## SpoVR like protein (BCAL1665) in Burkholderia cenocepacia

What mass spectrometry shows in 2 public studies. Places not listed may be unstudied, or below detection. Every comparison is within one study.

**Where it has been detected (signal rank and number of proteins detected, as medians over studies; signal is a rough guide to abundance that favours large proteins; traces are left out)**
cultured cells  rank 970 of 2200 (2 studies, 940 to 1000)

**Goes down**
Burkholderia cenocepacia K56-2 whole cells grown in LB | pglL deletion vs wild type | 1.6x (n=5)
Burkholderia cenocepacia K56-2 whole cells grown in LB | OGC deletion vs wild type | 1.8x (n=5)